== Proteins co-purifying with GFP-PRICKLE1 in human MDA-MB-231 triple-negative breast cancer cells ==

PRICKLE1 is a planar cell polarity protein that is overexpressed in triple-negative breast cancer and promotes cell migration and metastatic spread. Human MDA-MB-231 cells, a highly invasive triple-negative breast cancer line, were engineered to stably express either GFP-tagged PRICKLE1 or GFP alone. The tagged proteins were pulled down with anti-GFP nanobodies. Proteins enriched with GFP-PRICKLE1 over GFP alone are candidate members of the PRICKLE1 complex.

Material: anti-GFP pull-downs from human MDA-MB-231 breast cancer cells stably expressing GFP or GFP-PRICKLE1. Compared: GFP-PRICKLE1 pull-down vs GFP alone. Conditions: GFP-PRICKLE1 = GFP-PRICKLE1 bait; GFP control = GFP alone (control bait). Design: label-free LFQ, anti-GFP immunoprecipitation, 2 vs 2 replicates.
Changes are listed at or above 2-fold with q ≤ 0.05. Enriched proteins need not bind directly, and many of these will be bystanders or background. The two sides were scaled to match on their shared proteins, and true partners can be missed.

Of 563 proteins tested, 252 were enriched.

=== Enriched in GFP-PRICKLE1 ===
  PHLDB2 Pleckstrin homology-like domain family B member 2  1500×
  LRPPRC Leucine-rich PPR motif-containing protein, mitochondrial  890×
  HSPD1 60 kDa heat shock protein, mitochondrial  730×
  VAPA Vesicle-associated membrane protein-associated protein A  270×
  DYNC1H1 Cytoplasmic dynein 1 heavy chain 1  140×
  FRMD6 FERM domain-containing protein 6  140×
  CKAP4 Cytoskeleton-associated protein 4  70×
  HUWE1 E3 ubiquitin-protein ligase HUWE1  45×
  TRIM28 Transcription intermediary factor 1-beta  35×
  RUVBL2 RuvB-like 2  32×
  TMPO Lamina-associated polypeptide 2, isoform alpha  26×
  MINK1 Misshapen-like kinase 1  22×
  IPO7 Importin-7  22×
  PFKP ATP-dependent 6-phosphofructokinase, platelet type  20×
  KPNB1 Importin subunit beta-1  18×
  IQGAP1 Ras GTPase-activating-like protein IQGAP1  17×
  DNAJA2 DnaJ homolog subfamily A member 2  17×
  ATP2A2 Sarcoplasmic/endoplasmic reticulum calcium ATPase 2  16×
  SLC25A5 ADP/ATP translocase 2  16×
  RPS3 Small ribosomal subunit protein uS3  16×
  DNAJA1 DnaJ homolog subfamily A member 1  11×
  AP1M1 AP-1 complex subunit mu-1  9.9×
  USP9X Ubiquitin carboxyl-terminal hydrolase 9X  8.4×
  PLEC Plectin  8×
  RPL15 Large ribosomal subunit protein eL15  7.8×
  AP2A1 AP-2 complex subunit alpha-1  7×
  RPS5 Small ribosomal subunit protein uS7  6.2×
  YWHAE 14-3-3 protein epsilon  5.9×
  ABCE1 ATP-binding cassette sub-family E member 1  5.9×
  CSE1L Exportin-2  5.8×
  COPG2 Coatomer subunit gamma-2  5.4×
  CAD Multifunctional protein CAD  5.3×
  NAP1L1 Nucleosome assembly protein 1-like 1  5.3×
  NPM1 Nucleophosmin  5.1×
  NCL Nucleolin  5×
  MATR3 Matrin-3  4.9×
  YWHAG 14-3-3 protein gamma  4.8×
  HSPA1B/HSPA1A Heat shock 70 kDa protein 1B  4.3×
  DDX5 Probable ATP-dependent RNA helicase DDX5  4.3×
  CAVIN1 Caveolae-associated protein 1  4.2×
  EMD Emerin  4.1×
  COPA Coatomer subunit alpha  3.9×
  ATP1A1 Sodium/potassium-transporting ATPase subunit alpha-1  3.9×
  HSPA4 Heat shock 70 kDa protein 4  3.9×
  SLC2A1 Solute carrier family 2, facilitated glucose transporter member 1  3.8×
  HSPA8 Heat shock cognate 71 kDa protein  3.8×
  PHB2 Prohibitin-2  3.8×
  CCT6A T-complex protein 1 subunit zeta  3.8×
  CCN1 CCN family member 1  3.4×
  ARF4 ADP-ribosylation factor 4  3.1×
  C1QBP Complement component 1 Q subcomponent-binding protein, mitochondrial  3.1×
  RPS4X Small ribosomal subunit protein eS4, X isoform  2.9×
  RPL18A Large ribosomal subunit protein eL20  2.7×
  IFI16 Gamma-interferon-inducible protein 16  2.6×
  LGALS3BP Galectin-3-binding protein  2.5×
  YWHAB 14-3-3 protein beta/alpha  2.4×
  VIM Vimentin  2.3×
  AP2B1/AP1B1 AP-2 complex subunit beta  2.2×

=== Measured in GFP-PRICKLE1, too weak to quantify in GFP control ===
  PRICKLE1 Prickle-like protein 1  2/2 replicates
  ECT2 Protein ECT2  2/2 replicates
  PSME3 Proteasome activator complex subunit 3  2/2 replicates
  FLII Protein flightless-1 homolog  2/2 replicates
  CDC20 Cell division cycle protein 20 homolog  2/2 replicates
  ATAD3B ATPase family AAA domain-containing protein 3B  2/2 replicates
  ERBIN Erbin  2/2 replicates
  ARHGAP23 Rho GTPase-activating protein 23  2/2 replicates
  HADHA Trifunctional enzyme subunit alpha, mitochondrial  2/2 replicates
  BCR Breakpoint cluster region protein  2/2 replicates
  IQGAP3 Ras GTPase-activating-like protein IQGAP3  2/2 replicates
  TANC1 Protein TANC1  2/2 replicates
  PRPF8 Pre-mRNA-processing-splicing factor 8  2/2 replicates
  SLC25A13 Electrogenic aspartate/glutamate antiporter SLC25A13, mitochondrial  2/2 replicates
  MYO9B Unconventional myosin-IXb  2/2 replicates
  SNRNP200 U5 small nuclear ribonucleoprotein 200 kDa helicase  2/2 replicates
  TOR4A Torsin-4A  2/2 replicates
  EFTUD2 116 kDa U5 small nuclear ribonucleoprotein component  2/2 replicates
  SMTN Smoothelin  2/2 replicates
  CEP170 Centrosomal protein of 170 kDa  2/2 replicates
  RICTOR Rapamycin-insensitive companion of mTOR  2/2 replicates
  ACAD11 Acyl-CoA dehydrogenase family member 11  2/2 replicates
  VANGL1 Vang-like protein 1  2/2 replicates
  FBXO38 F-box only protein 38  2/2 replicates
  SLC25A12 Electrogenic aspartate/glutamate antiporter SLC25A12, mitochondrial  2/2 replicates
  SLC25A3 Solute carrier family 25 member 3  2/2 replicates
  FBXW11 F-box/WD repeat-containing protein 11  2/2 replicates
  AURKA Aurora kinase A  2/2 replicates
  ASPM Abnormal spindle-like microcephaly-associated protein  2/2 replicates
  JRK Jerky protein homolog  2/2 replicates
  TPX2 Targeting protein for Xklp2  2/2 replicates
  TYK2 Non-receptor tyrosine-protein kinase TYK2  2/2 replicates
  KIDINS220 Kinase D-interacting substrate of 220 kDa  2/2 replicates
  HADHB Trifunctional enzyme subunit beta, mitochondrial  2/2 replicates
  RASAL2 Ras GTPase-activating protein nGAP  2/2 replicates
  PRKDC DNA-dependent protein kinase catalytic subunit  2/2 replicates
  DNAJA3 DnaJ homolog subfamily A member 3, mitochondrial  2/2 replicates
  IDE Insulin-degrading enzyme  2/2 replicates
  CSNK1A1/CSNK1A1L Casein kinase I isoform alpha  2/2 replicates
  ZNFX1 NFX1-type zinc finger-containing protein 1  2/2 replicates
  MTCL2 Microtubule cross-linking factor 2  2/2 replicates
  VAPB Vesicle-associated membrane protein-associated protein B/C  2/2 replicates
  UTP14A U3 small nucleolar RNA-associated protein 14 homolog A  2/2 replicates
  ZBTB21 Zinc finger and BTB domain-containing protein 21  2/2 replicates
  SGPL1 Sphingosine-1-phosphate lyase 1  2/2 replicates
  YWHAH 14-3-3 protein eta  2/2 replicates
  ERCC3 General transcription and DNA repair factor IIH helicase/translocase subunit XPB  2/2 replicates
  PLD2 Phospholipase D2  2/2 replicates
  TTLL5 Tubulin polyglutamylase TTLL5  2/2 replicates
  RPS2 Small ribosomal subunit protein uS5  2/2 replicates
  HSD17B12 Very-long-chain 3-oxoacyl-CoA reductase  2/2 replicates
  SLC30A9 Proton-coupled zinc antiporter SLC30A9, mitochondrial  2/2 replicates
  EXOG Nuclease EXOG, mitochondrial  2/2 replicates
  CCNA2 Cyclin-A2  2/2 replicates
  SMC2 Structural maintenance of chromosomes protein 2  2/2 replicates
  TANC2 Protein TANC2  2/2 replicates
  KIF22 Kinesin-like protein KIF22  2/2 replicates
  MRPS27 Small ribosomal subunit protein mS27  2/2 replicates
  UBR5 E3 ubiquitin-protein ligase UBR5  2/2 replicates
  CSNK2A1/CSNK2A3 Casein kinase II subunit alpha  2/2 replicates
  HACD3 Very-long-chain (3R)-3-hydroxyacyl-CoA dehydratase 3  2/2 replicates
  MACO1 Macoilin  2/2 replicates
  NCAPG2 Condensin-2 complex subunit G2  2/2 replicates
  PLD1 Phospholipase D1  2/2 replicates
  MAPKAP1 Target of rapamycin complex 2 subunit MAPKAP1  2/2 replicates
  MYO9A Unconventional myosin-IXa  2/2 replicates
  ZNF281 Zinc finger protein 281  2/2 replicates
  MAST2 Microtubule-associated serine/threonine-protein kinase 2  2/2 replicates
  ARB2A Cotranscriptional regulator ARB2A  2/2 replicates
  RPS27/RPS27L Small ribosomal subunit protein eS27  2/2 replicates
  STARD13 StAR-related lipid transfer protein 13  2/2 replicates
  CEP131 Centrosomal protein of 131 kDa  2/2 replicates
  FDFT1 Squalene synthase  2/2 replicates
  AKAP8L A-kinase anchor protein 8-like  2/2 replicates
  GPAM Glycerol-3-phosphate acyltransferase 1, mitochondrial  2/2 replicates
  MRPS22 Small ribosomal subunit protein mS22  2/2 replicates
  CLASP1 CLIP-associating protein 1  2/2 replicates
  ARHGEF2 Rho guanine nucleotide exchange factor 2  2/2 replicates
  LBR Delta(14)-sterol reductase LBR  2/2 replicates
  TUBB2A/TUBB2B Tubulin beta-2A chain  2/2 replicates
  SMC4 Structural maintenance of chromosomes protein 4  2/2 replicates
  ABCD3 ATP-binding cassette sub-family D member 3  2/2 replicates
  ZFPL1 Zinc finger protein-like 1  2/2 replicates
  QSOX1 Sulfhydryl oxidase 1  2/2 replicates
  POLRMT DNA-directed RNA polymerase, mitochondrial  2/2 replicates
  SPTLC1 Serine palmitoyltransferase 1  2/2 replicates
  SH2D5 SH2 domain-containing protein 5  2/2 replicates
  TECR Very-long-chain enoyl-CoA reductase  2/2 replicates
  XPR1 Solute carrier family 53 member 1  2/2 replicates
  LUZP1 Leucine zipper protein 1  2/2 replicates
  AAR2 Protein AAR2 homolog  2/2 replicates
  RCN2 Reticulocalbin-2  2/2 replicates
  ZBTB43 Zinc finger and BTB domain-containing protein 43  2/2 replicates
  UTP15 U3 small nucleolar RNA-associated protein 15 homolog  2/2 replicates
  CEP78 Centrosomal protein of 78 kDa  2/2 replicates
  ACAD9 Complex I assembly factor ACAD9, mitochondrial  2/2 replicates
  ST7 Suppressor of tumorigenicity 7 protein  2/2 replicates
  CDK2 Cyclin-dependent kinase 2  2/2 replicates
  NOL6 Nucleolar protein 6  2/2 replicates
  RPS10 Small ribosomal subunit protein eS10  2/2 replicates
  H2AC14/H2AC12/H2AJ/… Histone H2A type 1-J  2/2 replicates
  PGAM5 Serine/threonine-protein phosphatase PGAM5, mitochondrial  2/2 replicates
  CHPF2 Chondroitin sulfate glucuronyltransferase  2/2 replicates
  GALC Galactocerebrosidase  2/2 replicates
  USP33 Ubiquitin carboxyl-terminal hydrolase 33  2/2 replicates
  MYO1C Unconventional myosin-Ic  2/2 replicates
  PSMA2 Proteasome subunit alpha type-2  2/2 replicates
  PNPLA6 Patatin-like phospholipase domain-containing protein 6  2/2 replicates
  KIF14 Kinesin-like protein KIF14  2/2 replicates
  RITA1 RBPJ-interacting and tubulin-associated protein 1  2/2 replicates
  DNAJC16 DnaJ homolog subfamily C member 16  2/2 replicates
  PTPN14 Tyrosine-protein phosphatase non-receptor type 14  2/2 replicates
  ELP3 Elongator complex protein 3  2/2 replicates
  HJURP Holliday junction recognition protein  2/2 replicates
  POMGNT2 Protein O-linked-mannose beta-1,4-N-acetylglucosaminyltransferase 2  2/2 replicates
  USP7 Ubiquitin carboxyl-terminal hydrolase 7  2/2 replicates
  ESYT2 Extended synaptotagmin-2  2/2 replicates
  GUF1 Translation factor GUF1, mitochondrial  2/2 replicates
  GTF2H1 General transcription factor IIH subunit 1  2/2 replicates
  TUBB4A Tubulin beta-4A chain  2/2 replicates
  SURF4 Surfeit locus protein 4  2/2 replicates
  CDK1 Cyclin-dependent kinase 1  2/2 replicates
  DPM1 Dolichol-phosphate mannosyltransferase subunit 1  2/2 replicates
  ARHGAP22 Rho GTPase-activating protein 22  2/2 replicates
  LONP2 Lon protease homolog 2, peroxisomal  2/2 replicates
  VEZF1 Vascular endothelial zinc finger 1  2/2 replicates
  AKAP8 A-kinase anchor protein 8  2/2 replicates
  PTOV1 Prostate tumor-overexpressed gene 1 protein  2/2 replicates
  KPNA2 Importin subunit alpha-1  2/2 replicates
  MAP7D3 MAP7 domain-containing protein 3  2/2 replicates
  GTF2H4 General transcription factor IIH subunit 4  2/2 replicates
  LEMD2 LEM domain-containing protein 2  2/2 replicates
  NCDN Neurochondrin  2/2 replicates
  FNTB Protein farnesyltransferase subunit beta  2/2 replicates
  GTF2H2/GTF2H2C General transcription factor IIH subunit 2  2/2 replicates
  ABCF2 ATP-binding cassette sub-family F member 2  2/2 replicates
  BTRC F-box/WD repeat-containing protein 1A  2/2 replicates
  TAF6L TAF6-like RNA polymerase II p300/CBP-associated factor-associated factor 65 kDa subunit 6L  2/2 replicates
  CUL7 Cullin-7  2/2 replicates
  YME1L1 ATP-dependent zinc metalloprotease YME1L1  2/2 replicates
  TRIM37 E3 ubiquitin-protein ligase TRIM37  2/2 replicates
  FRMD4A FERM domain-containing protein 4A  2/2 replicates
  GCN1 Stalled ribosome sensor GCN1  2/2 replicates
  CSNK2B Casein kinase II subunit beta  2/2 replicates
  NCAPD3 Condensin-2 complex subunit D3  2/2 replicates
  RAF1 RAF proto-oncogene serine/threonine-protein kinase  2/2 replicates
  PLK1 Serine/threonine-protein kinase PLK1  2/2 replicates
  RAB34 Ras-related protein Rab-34  2/2 replicates
  PIP5K1A Phosphatidylinositol 4-phosphate 5-kinase type-1 alpha  2/2 replicates
  PLEKHA5 Pleckstrin homology domain-containing family A member 5  2/2 replicates
  NCAPH2 Condensin-2 complex subunit H2  2/2 replicates
  SPTLC2 Serine palmitoyltransferase 2  2/2 replicates
  NAV2 Neuron navigator 2  2/2 replicates
  GSK3B Glycogen synthase kinase-3 beta  2/2 replicates
  UTP4 U3 small nucleolar RNA-associated protein 4 homolog  2/2 replicates
  SLC3A2 Amino acid transporter heavy chain SLC3A2  2/2 replicates
  MRPS25 Small ribosomal subunit protein mS25  2/2 replicates
  UGGT1 UDP-glucose:glycoprotein glucosyltransferase 1  2/2 replicates
  PKP3 Plakophilin-3  2/2 replicates
  PRPF31 U4/U6 small nuclear ribonucleoprotein Prp31  2/2 replicates
  MAP7D1 MAP7 domain-containing protein 1  2/2 replicates
  NUP188 Nucleoporin NUP188  2/2 replicates
  CSNK2A2 Casein kinase II subunit alpha'  2/2 replicates
  PAXIP1 PAX-interacting protein 1  2/2 replicates
  FAR1 Fatty acyl-CoA reductase 1  2/2 replicates
  MARK3 MAP/microtubule affinity-regulating kinase 3  2/2 replicates
  NLRP3 NACHT, LRR and PYD domains-containing protein 3  2/2 replicates
  PKP4 Plakophilin-4  2/2 replicates
  HERC2 E3 ubiquitin-protein ligase HERC2  2/2 replicates
  LAS1L Ribosomal biogenesis protein LAS1L  2/2 replicates
  MYCBP2 E3 ubiquitin-protein ligase MYCBP2  2/2 replicates
  RPL17 Large ribosomal subunit protein uL22  2/2 replicates
  ARHGAP21 Rho GTPase-activating protein 21  2/2 replicates
  ZNHIT2 Zinc finger HIT domain-containing protein 2  2/2 replicates
  SLIRP SRA stem-loop-interacting RNA-binding protein, mitochondrial  2/2 replicates
  IPO9 Importin-9  2/2 replicates
  PDF Peptide deformylase, mitochondrial  2/2 replicates
  MCM3 DNA replication licensing factor MCM3  2/2 replicates
  RPL27 Large ribosomal subunit protein eL27  2/2 replicates
  WDR76 WD repeat-containing protein 76  2/2 replicates
  DDOST Dolichyl-diphosphooligosaccharide--protein glycosyltransferase 48 kDa subunit  2/2 replicates
  PTDSS1 Phosphatidylserine synthase 1  2/2 replicates
  LARP4B La-related protein 4B  2/2 replicates
  FAF2 FAS-associated factor 2  2/2 replicates
  RPS13 Small ribosomal subunit protein uS15  2/2 replicates
  RPA1 Replication protein A 70 kDa DNA-binding subunit  2/2 replicates
  DNAJB12 DnaJ homolog subfamily B member 12  2/2 replicates
  LMNB1 Lamin-B1  2/2 replicates
  SLC27A4 Long-chain fatty acid transport protein 4  2/2 replicates
  TRIM34 E3 ubiquitin-protein ligase TRIM34  2/2 replicates
  VTI1B Vesicle transport through interaction with t-SNAREs homolog 1B  2/2 replicates
  RPL5 Large ribosomal subunit protein uL18  2/2 replicates
  TNIP2 TNFAIP3-interacting protein 2  2/2 replicates
  UBR4 E3 ubiquitin-protein ligase UBR4  2/2 replicates

Several previously reported PRICKLE1 partners are strongly enriched, including PHLDB2 (also called LL5β), MINK1 and USP9X. A group of Rho-family GTPase regulators, including the exchange factor ECT2, BCR, ARHGAP23 and IQGAP3, was detected only with the PRICKLE1 bait. Chaperones and mitochondrial proteins such as HSPD1, LRPPRC, DNAJA1 and DNAJA2 are frequent background binders in affinity purifications, so their enrichment may reflect handling of the overexpressed bait rather than specific complex membership.